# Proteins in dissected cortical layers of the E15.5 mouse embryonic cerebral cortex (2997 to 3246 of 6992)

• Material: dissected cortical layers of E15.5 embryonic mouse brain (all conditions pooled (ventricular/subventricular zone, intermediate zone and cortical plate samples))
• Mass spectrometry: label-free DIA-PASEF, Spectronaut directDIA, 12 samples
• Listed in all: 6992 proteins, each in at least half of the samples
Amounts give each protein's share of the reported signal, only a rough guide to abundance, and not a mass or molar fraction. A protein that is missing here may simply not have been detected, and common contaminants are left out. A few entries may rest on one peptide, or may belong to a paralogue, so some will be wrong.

Syntaxin-8 (Stx8) [O88983]: 37 ppm; Echinoderm microtubule-associated protein-like 1 (Eml1) [Q05BC3]: 37 ppm; Uridine-cytidine kinase 2 (Uck2) [Q99PM9]: 37 ppm; Zinc finger CCCH-type with G patch domain-containing protein (Zgpat) [Q8VDM1]: 37 ppm; Nitric oxide synthase-interacting protein (Nosip) [Q9D6T0]: 37 ppm; Probable ATP-dependent RNA helicase DDX20 (Ddx20) [Q9JJY4]: 37 ppm; Glypican-4 (Gpc4) [P51655]: 37 ppm; Ubiquitin-like modifier-activating enzyme 5 (Uba5) [Q8VE47]: 37 ppm; Serine/threonine-protein kinase WNK3 (Wnk3) [Q80XP9]: 37 ppm; Uncharacterized protein FLJ45252 homolog (Q6PIU9): 37 ppm; Disks large homolog 3 (Dlg3) [P70175]: 37 ppm; Ubiquitin-conjugating enzyme E2 Q1 (Ube2q1) [Q7TSS2]: 37 ppm; RNA polymerase II subunit A C-terminal domain phosphatase SSU72 (Ssu72) [Q9CY97]: 37 ppm; HIG1 domain family member 1A, mitochondrial (Higd1a) [Q9JLR9]: 37 ppm; Ubiquitin conjugation factor E4 A (Ube4a) [G3X9Y5]: 36 ppm; Kinesin-like protein KIF3A (Kif3a) [P28741]: 36 ppm; Kinesin-like protein KIF11 (Kif11) [Q6P9P6]: 36 ppm; Uroporphyrinogen-III synthase (Uros) [P51163]: 36 ppm; Zinc finger Ran-binding domain-containing protein 2 (Zranb2) [Q9R020]: 36 ppm; Rab GTPase-binding effector protein 2 (Rabep2) [Q91WG2]: 36 ppm.
Kinase D-interacting substrate 220 (Kidins220) [A0A1Y7VME9]: 36 ppm; CCHC-type zinc finger nucleic acid binding protein (Cnbp) [P53996]: 36 ppm; Vacuolar protein sorting-associated protein 41 homolog (Vps41) [Q5KU39]: 36 ppm; Mannose-1-phosphate guanylyltransferase regulatory subunit alpha (Gmppa) [Q922H4]: 36 ppm; Casein kinase II subunit alpha' (Csnk2a2) [O54833]: 36 ppm; E3 ubiquitin-protein ligase TRIM33 (Trim33) [Q99PP7]: 36 ppm; RISC-loading complex subunit TARBP2 (Tarbp2) [P97473]: 36 ppm; Hippocalcin-like protein 1 (Hpcal1) [P62748]: 36 ppm; Na(+)/Ca(2+)-exchange protein 1 (Slc8a1) [A0A3Q4EBU5]: 36 ppm; Endoplasmic reticulum transmembrane helix translocase (Atp13a1) [Q9EPE9]: 36 ppm; Protein virilizer homolog (Virma) [A2AIV2]: 36 ppm; Glutamine-rich protein 1 (Qrich1) [G3X8R5]: 36 ppm; Keratinocyte-associated transmembrane protein 2 (Kct2) [Q8K201]: 36 ppm; Nesprin-1 (Syne1) [Q6ZWR6]: 36 ppm; Dip2c protein (Dip2c) [B2RQ71]: 36 ppm; Charged multivesicular body protein 6 (Chmp6) [P0C0A3]: 36 ppm; Ubiquitin carboxyl-terminal hydrolase 22 (Usp22) [Q5DU02]: 36 ppm; 6-pyruvoyl tetrahydrobiopterin synthase (Pts) [Q9R1Z7]: 36 ppm; Tomoregulin-1 (Tmeff1) [Q6PFE7]: 36 ppm; Ubiquitin carboxyl-terminal hydrolase 19 (Usp19) [Q3UJD6]: 36 ppm.
Tyrosine-protein phosphatase non-receptor type 9 (Ptpn9) [O35239]: 36 ppm; Apolipoprotein B-100 (Apob) [E9Q414]: 36 ppm; Long-chain specific acyl-CoA dehydrogenase, mitochondrial (Acadl) [P51174]: 36 ppm; Tudor and KH domain-containing protein (Tdrkh) [Q80VL1]: 36 ppm; Splicing factor 3B subunit 4 (Sf3b4) [Q8QZY9]: 36 ppm; Cytospin-A (Specc1l) [Q2KN98]: 36 ppm; Sortilin-related receptor (Sorl1) [O88307]: 36 ppm; Syntenin-1 (Sdcbp) [O08992]: 36 ppm; Nucleoredoxin (Nxn) [P97346]: 36 ppm; E3 ubiquitin-protein ligase MARCHF5 (Marchf5) [Q3KNM2]: 36 ppm; Large ribosomal subunit protein mL40 (Mrpl40) [Q9Z2Q5]: 36 ppm; Probable cytosolic iron-sulfur protein assembly protein CIAO1 (Ciao1) [Q99KN2]: 36 ppm; Gem-associated protein 5 (Gemin5) [Q8BX17]: 36 ppm; DNA topoisomerase 3-beta-1 (Top3b) [Q9Z321]: 36 ppm; Leucine zipper transcription factor-like protein 1 (Lztfl1) [Q9JHQ5]: 36 ppm; Long-chain fatty acid transport protein 1 (Slc27a1) [Q60714]: 36 ppm; Protein polybromo-1 (Pbrm1) [Q8BSQ9]: 36 ppm; RNA helicase (Dhx16) [G3X8X0]: 36 ppm; Spliceosome-associated protein CWC27 homolog (Cwc27) [Q3TKY6]: 36 ppm; Large ribosomal subunit protein uL11m (Mrpl11) [Q9CQF0]: 36 ppm.
Adhesion G protein-coupled receptor L1 (Adgrl1) [Q80TR1]: 36 ppm; PIH1 domain-containing protein 1 (Pih1d1) [Q9CQJ2]: 36 ppm; Plastin-2 (Lcp1) [Q61233]: 36 ppm; E3 ubiquitin-protein ligase RING2 (Rnf2) [Q9CQJ4]: 36 ppm; Epsin-2 (Epn2) [Q8CHU3]: 36 ppm; Galectin-1 (Lgals1) [P16045]: 36 ppm; Partitioning defective 6 homolog gamma (Pard6g) [Q9JK84]: 36 ppm; tRNA (guanine-N(7)-)-methyltransferase (Mettl1) [Q9Z120]: 36 ppm; Transmembrane protein 126A (Tmem126a) [Q9D8Y1]: 36 ppm; Swi5-dependent recombination DNA repair protein 1 homolog (Sfr1) [Q8BP27]: 36 ppm; Mitochondrial import inner membrane translocase subunit Tim10 (Timm10) [P62073]: 36 ppm; Guanine nucleotide-binding protein G(i) subunit alpha-1 (Gnai1) [B2RSH2]: 36 ppm; Zinc finger CCCH domain-containing protein 4 (Zc3h4) [Q6ZPZ3]: 36 ppm; Protein sel-1 homolog 1 (Sel1l) [Q9Z2G6]: 36 ppm; Integrator complex subunit 5 (Ints5) [Q8CHT3]: 35 ppm; WASH complex subunit 1 (Washc1) [Q8VDD8]: 35 ppm; RNA-binding protein 33 (Rbm33) [Q9CXK9]: 35 ppm; Cytochrome c oxidase subunit 1 (Mtco1) [P00397]: 35 ppm; Histone deacetylase 3 (Hdac3) [O88895]: 35 ppm; RNA polymerase II-associated protein 3 (Rpap3) [Q9D706]: 35 ppm.
pre-mRNA 3' end processing protein WDR33 (Wdr33) [Q8K4P0]: 35 ppm; Nucleolar complex protein 2 homolog (Noc2l) [J3QK52]: 35 ppm; Ceramide synthase 6 (Cers6) [Q8C172]: 35 ppm; ERI1 exoribonuclease 3 (Eri3) [Q8C460]: 35 ppm; Exosome complex component 10 (Exosc10) [P56960]: 35 ppm; Exocyst complex component 1 (Exoc1) [Q6P1Y9]: 35 ppm; Large ribosomal subunit protein mL39 (Mrpl39) [Q9JKF7]: 35 ppm; Cell adhesion molecule 3 (Cadm3) [Q99N28]: 35 ppm; Large ribosomal subunit protein bL9m (Mrpl9) [Q99N94]: 35 ppm; Neurotrimin (Ntm) [Q99PJ0]: 35 ppm; Selenocysteine-specific elongation factor (Eefsec) [Q9JHW4]: 35 ppm; Forkhead box protein K1 (Foxk1) [P42128]: 35 ppm; GRB10-interacting GYF protein 2 (Gigyf2) [Q6Y7W8]: 35 ppm; Nuclear inhibitor of protein phosphatase 1 (Ppp1r8) [Q8R3G1]: 35 ppm; Prolyl endopeptidase-like (Prepl) [Q8C167]: 35 ppm; PSME3-interacting protein (Psme3ip1) [Q91WE2]: 35 ppm; CWF19-like protein 1 (Cwf19l1) [Q8CI33]: 35 ppm; Protein phosphatase 1 regulatory subunit 1B (Ppp1r1b) [Q60829]: 35 ppm; Histone-lysine N-methyltransferase EHMT2 (Ehmt2) [Q9Z148]: 35 ppm; Reticulophagy regulator 3 (Retreg3) [Q9CQV4]: 35 ppm.
Ras-related protein M-Ras (Mras) [O08989]: 35 ppm; Large ribosomal subunit protein uL4m (Mrpl4) [Q9DCU6]: 35 ppm; tRNA methyltransferase 10 homolog C (Trmt10c) [Q3UFY8]: 35 ppm; TRAF-type zinc finger domain-containing protein 1 (Trafd1) [Q3UDK1]: 35 ppm; Oxaloacetate tautomerase FAHD1, mitochondrial (Fahd1) [Q8R0F8]: 35 ppm; Ras-related protein Rab-3C (Rab3c) [P62823]: 35 ppm; Phosphoinositide 5-phosphatase (Synj1) [D3Z656]: 35 ppm; Serine/threonine-protein phosphatase 6 catalytic subunit (Ppp6c) [Q9CQR6]: 35 ppm; Threonine--tRNA ligase 2, cytoplasmic (Tars3) [Q8BLY2]: 35 ppm; SR-related and CTD-associated factor 4 (Scaf4) [Q7TSH6]: 35 ppm; Rho guanine nucleotide exchange factor 1 (Arhgef1) [Q61210]: 35 ppm; Dolichyl-diphosphooligosaccharide--protein glycosyltransferase subunit MAGT1 (Magt1) [Q9CQY5]: 35 ppm; E3 ubiquitin-protein ligase BRE1A (Rnf20) [Q5DTM8]: 35 ppm; Reticulon-4 receptor-like 2 (Rtn4rl2) [Q7M6Z0]: 35 ppm; E3 ubiquitin-protein ligase BRE1B (Rnf40) [Q3U319]: 35 ppm; Cytochrome c oxidase assembly factor 7 (Coa7) [Q921H9]: 35 ppm; GMP reductase 2 (Gmpr2) [Q99L27]: 35 ppm; Nuclear receptor-binding protein (Nrbp1) [Q99J45]: 35 ppm; Protein YIPF4 (Yipf4) [Q8C407]: 35 ppm; Mammalian ependymin-related protein 1 (Epdr1) [Q99M71]: 35 ppm.
BH3-interacting domain death agonist (Bid) [P70444]: 35 ppm; RalA-binding protein 1 (Ralbp1) [Q62172]: 35 ppm; Low-density lipoprotein receptor-related protein 8 (Lrp8) [Q924X6]: 35 ppm; Ketosamine-3-kinase (Fn3krp) [Q8K274]: 35 ppm; Serine/threonine-protein kinase TAO2 (Taok2) [Q6ZQ29]: 35 ppm; Protein transport protein Sec16A (Sec16a) [E9QAT4]: 35 ppm; Armadillo repeat-containing X-linked protein 3 (Armcx3) [Q8BHS6]: 35 ppm; Glutamate--cysteine ligase catalytic subunit (Gclc) [P97494]: 35 ppm; Glucose 1,6-bisphosphate synthase (Pgm2l1) [Q8CAA7]: 35 ppm; Serine/threonine-protein phosphatase 2A catalytic subunit beta isoform (Ppp2cb) [P62715]: 35 ppm; Death-inducer obliterator 1 (Dido1) [Q8C9B9]: 35 ppm; Small ubiquitin-related modifier 2 (Sumo2) [P61957]: 35 ppm; Transmembrane protein 132A (Tmem132a) [Q922P8]: 35 ppm; Ubiquitin-protein ligase E3C (Ube3c) [Q80U95]: 35 ppm; Non-histone chromosomal protein HMG-17 (Hmgn2) [P09602]: 35 ppm; Pyruvate dehydrogenase phosphatase regulatory subunit, mitochondrial (Pdpr) [Q7TSQ8]: 35 ppm; 3-oxoacyl-[acyl-carrier-protein] reductase (Cbr4) [Q91VT4]: 35 ppm; Mediator of RNA polymerase II transcription subunit 30 (Med30) [Q9CQI9]: 35 ppm; CST complex subunit STN1 (Stn1) [Q8K2X3]: 35 ppm; Neuronal growth regulator 1 (Negr1) [Q80Z24]: 35 ppm.
RWD domain-containing protein 4 (Rwdd4) [Q9CPR1]: 35 ppm; Integrator complex subunit 1 (Ints1) [Q6P4S8]: 35 ppm; Paired amphipathic helix protein Sin3a (Sin3a) [Q60520]: 34 ppm; U8 snoRNA-decapping enzyme (Nudt16) [Q6P3D0]: 34 ppm; Polyribonucleotide nucleotidyltransferase 1, mitochondrial (Pnpt1) [Q8K1R3]: 34 ppm; Large ribosomal subunit protein eL42 (Rpl36a) [P83882]: 34 ppm; [F-actin]-monooxygenase MICAL1 (Mical1) [Q8VDP3]: 34 ppm; Vacuolar protein sorting-associated protein 33B (Vps33b) [P59016]: 34 ppm; HEAT repeat-containing protein 5B (Heatr5b) [Q8C547]: 34 ppm; Interferon regulatory factor 2-binding protein 2 (Irf2bp2) [E9Q1P8]: 34 ppm; Polycomb complex protein BMI-1 (Bmi1) [P25916]: 34 ppm; Bystin (Bysl) [O54825]: 34 ppm; Flavin reductase (NADPH) (Blvrb) [Q923D2]: 34 ppm; Ubiquitin-associated domain-containing protein 2 (Ubac2) [Q8R1K1]: 34 ppm; COP9 signalosome complex subunit 9 (Cops9) [Q3U898]: 34 ppm; WD repeat-containing protein 18 (Wdr18) [Q4VBE8]: 34 ppm; WAS/WASL-interacting protein family member 2 (Wipf2) [Q6PEV3]: 34 ppm; Transmembrane protein 245 (Tmem245) [B1AZA5]: 34 ppm; Rho guanine nucleotide exchange factor (GEF) 11 (Arhgef11) [Q68FM7]: 34 ppm; Transmembrane 9 superfamily member 3 (Tm9sf3) [Q9ET30]: 34 ppm.
Elongation factor G, mitochondrial (Gfm1) [Q8K0D5]: 34 ppm; Dynein axonemal assembly factor 5 (Dnaaf5) [B9EJR8]: 34 ppm; Arylsulfatase A (Arsa) [P50428]: 34 ppm; BET1-like protein (Bet1l) [O35153]: 34 ppm; Oxaloacetate tautomerase Fahd2a, mitochondrial (Fahd2a) [Q3TC72]: 34 ppm; Oligoribonuclease, mitochondrial (Rexo2) [Q9D8S4]: 34 ppm; Casein kinase I isoform delta (Csnk1d) [Q9DC28]: 34 ppm; Protein disulfide isomerase Creld2 (Creld2) [Q9CYA0]: 34 ppm; Bifunctional polynucleotide phosphatase/kinase (Pnkp) [Q9JLV6]: 34 ppm; Transcriptional regulator ATRX (Atrx) [Q61687]: 34 ppm; Dynamin-3 (Dnm3) [Q8BZ98]: 34 ppm; Transmembrane protein 115 (Tmem115) [Q9WUH1]: 34 ppm; Beta-catenin-interacting protein 1 (Ctnnbip1) [Q9JJN6]: 34 ppm; Carnitine O-palmitoyltransferase 2, mitochondrial (Cpt2) [P52825]: 34 ppm; Protein Hikeshi (Hikeshi) [Q9DD02]: 34 ppm; Protocadherin gamma-A4 (Pcdhga4) [Q91XY4]: 34 ppm; Lysosome-associated membrane glycoprotein 1 (Lamp1) [P11438]: 34 ppm; Ppfia1 protein (Ppfia1) [B2RXQ2]: 34 ppm; Histone deacetylase complex subunit SAP130 (Sap130) [Q8BIH0]: 34 ppm; 3-phosphoinositide-dependent protein kinase 1 (Pdpk1) [Q9Z2A0]: 34 ppm.
Zinc finger protein 57 (Zfp57) [Q8C6P8]: 34 ppm; 5'-AMP-activated protein kinase catalytic subunit alpha-1 (Prkaa1) [Q5EG47]: 34 ppm; Protein BUD31 homolog (Bud31) [Q6PGH1]: 34 ppm; Liprin-alpha-2 (Ppfia2) [Q8BSS9]: 34 ppm; ER membrane protein complex subunit 3 (Emc3) [Q99KI3]: 34 ppm; Nischarin (Nisch) [Q80TM9]: 34 ppm; Protein N-terminal asparagine amidohydrolase (Ntan1) [Q64311]: 34 ppm; DnaJ homolog subfamily A member 3, mitochondrial (Dnaja3) [Q99M87]: 34 ppm; WD repeat-containing protein 26 (Wdr26) [Q8C6G8]: 34 ppm; Ragulator complex protein LAMTOR2 (Lamtor2) [Q9JHS3]: 34 ppm; Zinc finger protein 462 (Znf462) [B1AWL2]: 34 ppm; Retinol dehydrogenase 14 (Rdh14) [Q9ERI6]: 34 ppm; Phosphatidylinositol 3,4,5-trisphosphate 3-phosphatase and dual-specificity protein phosphatase PTEN (Pten) [O08586]: 33 ppm; Mediator of RNA polymerase II transcription subunit 23 (Med23) [Q80YQ2]: 33 ppm; CTTNBP2 N-terminal-like protein (Cttnbp2nl) [Q99LJ0]: 33 ppm; DnaJ homolog subfamily C member 24 (Dnajc24) [Q91ZF0]: 33 ppm; Protein misato homolog 1 (Msto1) [Q2YDW2]: 33 ppm; Copper chaperone for superoxide dismutase (Ccs) [Q9WU84]: 33 ppm; Cell cycle exit and neuronal differentiation protein 1 (Cend1) [Q9JKC6]: 33 ppm; Transmembrane emp24 domain-containing protein 2 (Tmed2) [Q9R0Q3]: 33 ppm.
Cysteine and glycine-rich protein 2 (Csrp2) [P97314]: 33 ppm; Interferon regulatory factor 3 (Irf3) [P70671]: 33 ppm; tRNA (guanine(37)-N(1))-methyltransferase (Trmt5) [Q9D0C4]: 33 ppm; Beta-soluble NSF attachment protein (Napb) [P28663]: 33 ppm; Terminal uridylyltransferase 7 (Tut7) [Q5BLK4]: 33 ppm; Trafficking protein particle complex 8 (Trappc8) [A0A286YCX6]: 33 ppm; Persulfide dioxygenase ETHE1, mitochondrial (Ethe1) [Q9DCM0]: 33 ppm; RING-type E3 ubiquitin-protein ligase PPIL2 (Ppil2) [Q9D787]: 33 ppm; Protein kinase C epsilon type (Prkce) [P16054]: 33 ppm; Tectonin beta-propeller repeat-containing protein 1 (Tecpr1) [Q80VP0]: 33 ppm; Receptor expression-enhancing protein 1 (Reep1) [Q8BGH4]: 33 ppm; Galactose-3-O-sulfotransferase 3 (Gal3st3) [P61315]: 33 ppm; Pleckstrin homology domain-containing family F member 2 (Plekhf2) [Q91WB4]: 33 ppm; Signal transducing adapter molecule 2 (Stam2) [O88811]: 33 ppm; Lysine-specific demethylase 3B (Kdm3b) [Q6ZPY7]: 33 ppm; Ras-related protein Rab-33B (Rab33b) [O35963]: 33 ppm; RNA helicase (Dhx38) [Q80X98]: 33 ppm; Biliverdin reductase A (Blvra) [Q9CY64]: 33 ppm; Biorientation of chromosomes in cell division protein 1-like 1 (Bod1l) [E9Q6J5]: 33 ppm; YTH domain-containing family protein 1 (Ythdf1) [P59326]: 33 ppm.
Ras-related protein Rab-22A (Rab22a) [P35285]: 33 ppm; Mortality factor 4-like protein 2 (Morf4l2) [Q9R0Q4]: 33 ppm; Integrator complex subunit 9 (Ints9) [Q8K114]: 33 ppm; GTP-binding protein Di-Ras1 (Diras1) [Q91Z61]: 33 ppm; Crooked neck-like protein 1 (Crnkl1) [P63154]: 33 ppm; RNA-binding protein 7 (Rbm7) [Q9CQT2]: 33 ppm; Guanylate kinase (Guk1) [Q64520]: 33 ppm; PCI domain-containing protein 2 (Pcid2) [Q8BFV2]: 33 ppm; L-2-hydroxyglutarate dehydrogenase, mitochondrial (L2hgdh) [Q91YP0]: 33 ppm; DNA polymerase epsilon subunit 3 (Pole3) [Q9JKP7]: 33 ppm; Peptidyl-prolyl cis-trans isomerase F, mitochondrial (Ppif) [Q99KR7]: 33 ppm; Leucine-rich repeat-containing protein 51 (Lrrc51) [Q9DAK8]: 33 ppm; Mediator of RNA polymerase II transcription subunit 1 (Med1) [Q925J9]: 33 ppm; Thymidylate synthase (Tyms) [P07607]: 33 ppm; Rho-related GTP-binding protein RhoG (Rhog) [P84096]: 33 ppm; Protein phosphatase 1L (Ppm1l) [Q8BHN0]: 33 ppm; Protein phosphatase 1F (Ppm1f) [Q8CGA0]: 33 ppm; BRCA1-associated protein (Brap) [Q99MP8]: 33 ppm; ATP-binding cassette sub-family A member 2 (Abca2) [P41234]: 33 ppm; Adipose-secreted signaling protein (Adissp) [Q9D1K7]: 33 ppm.
Deoxycytidine kinase (Dck) [P43346]: 32 ppm; Probable arginine--tRNA ligase, mitochondrial (Rars2) [Q3U186]: 32 ppm; EH domain-containing protein 4 (Ehd4) [Q9EQP2]: 32 ppm; Electrogenic aspartate/glutamate antiporter SLC25A13, mitochondrial (Slc25a13) [Q9QXX4]: 32 ppm; Aspartyl/asparaginyl beta-hydroxylase (Asph) [Q8BSY0]: 32 ppm; Seizure 6-like protein 2 (Sez6l2) [Q4V9Z5]: 32 ppm; Diphosphomevalonate decarboxylase (Mvd) [Q99JF5]: 32 ppm; Rho-associated protein kinase 1 (Rock1) [P70335]: 32 ppm; Inositol polyphosphate 5-phosphatase OCRL (Ocrl) [Q6NVF0]: 32 ppm; Exocyst complex component 5 (Exoc5) [Q3TPX4]: 32 ppm.